## Deup1 Deuterosome assembly protein 1, Rattus norvegicus

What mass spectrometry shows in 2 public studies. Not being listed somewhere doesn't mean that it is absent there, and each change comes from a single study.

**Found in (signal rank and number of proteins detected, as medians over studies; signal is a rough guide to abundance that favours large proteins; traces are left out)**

- brain — no. 1800 of 2800 (1 study)
- kidney — no. 1800 of 2700 (1 study)

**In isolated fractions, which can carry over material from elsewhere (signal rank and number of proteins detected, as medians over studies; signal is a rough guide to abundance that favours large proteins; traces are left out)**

- spermatids, manchette — no. 230 of 1700 (1 study)